# Equus caballus LUC7L2 (LUC7 like 2, pre-mRNA splicing factor)

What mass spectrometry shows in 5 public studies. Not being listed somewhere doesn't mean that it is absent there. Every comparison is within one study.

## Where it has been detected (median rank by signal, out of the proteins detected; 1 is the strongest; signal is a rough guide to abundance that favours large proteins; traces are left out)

- myofibroblasts	rank 940 of 3200 (1 study)
- superficial digital flexor tendon	rank 1300 of 4600 (1 study)
- articular cartilage	rank 1100 of 3000 (1 study)
- endometrium	rank 900 of 2000 (1 study)
- common digital extensor tendon	rank 1800 of 3800 (1 study)
- deep digital flexor tendon	rank 1900 of 3900 (1 study)
- right ventricle	rank 2500 of 4600 (1 study)
- left ventricle	rank 2600 of 4500 (1 study)
- left atrium	rank 2700 of 4500 (1 study)
- right atrium	rank 2900 of 4800 (1 study)

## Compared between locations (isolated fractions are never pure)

- Equus caballus; superficial digital flexor tendon vs common digital extensor tendon: 1.7-fold higher (n=19)